**Bos taurus ACSL5 (Acyl-CoA synthetase long-chain family member 5)**

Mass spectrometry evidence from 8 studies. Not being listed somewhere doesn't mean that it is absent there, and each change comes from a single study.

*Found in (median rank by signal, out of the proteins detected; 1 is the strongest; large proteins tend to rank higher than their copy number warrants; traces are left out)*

- 8-12 cell embryo	no. 200 of 1600 (1 study)
- kidney	no. 380 of 5200 (1 study)
- embryo	no. 260 of 1700 (1 study)
- 4-6 cell embryo	no. 260 of 1600 (1 study)
- oocytes	no. 390 of 840 (1 study)
- sperm	no. 1300 of 2500 (1 study)
- blastocyst	no. 1500 of 2300 (1 study)
- MDBK cells (Bos taurus with Caprine alphaherpesvirus 1)	no. 2100 of 3100 (1 study)
- MDBK cells	no. 2200 of 3100 (1 study)

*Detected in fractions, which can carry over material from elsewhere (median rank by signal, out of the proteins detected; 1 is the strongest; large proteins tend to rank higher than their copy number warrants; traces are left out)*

- liver, membranes	no. 62 of 1000 (1 study)

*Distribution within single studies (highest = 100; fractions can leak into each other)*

- 8-12 cell embryo 100, 4-6 cell embryo 82, blastocyst 14

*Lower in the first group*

- blastocyst vs 8-12 cell stage — pools of 4 in vivo-developed embryos from Holstein donor cows — 7-fold (n=4)